Arginine and glutamate-rich protein 1 (ARGLU1), Bos taurus

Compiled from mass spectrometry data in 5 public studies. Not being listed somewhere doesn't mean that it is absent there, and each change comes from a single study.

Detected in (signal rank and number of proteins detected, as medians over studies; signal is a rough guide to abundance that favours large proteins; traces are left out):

- myoblasts [#1300 of 4800 (1 study)]
- soft palate epithelial cells (Bos taurus with Foot-and-mouth disease virus) [#1100 of 2400 (1 study)]
- cumulus cells [#1100 of 2100 (1 study)]
- MDBK cells [#1800 of 3100 (1 study)]
- MDBK cells (Bos taurus with Caprine alphaherpesvirus 1) [#1800 of 3100 (1 study)]
- testis [#2500 of 4400 (1 study)]

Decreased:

- conventional differentiation medium vs undifferentiated myoblasts in myoblast medium, in primary bovine myoblast lines derived from skeletal muscle and expanded in culture: 1.5x (n=2)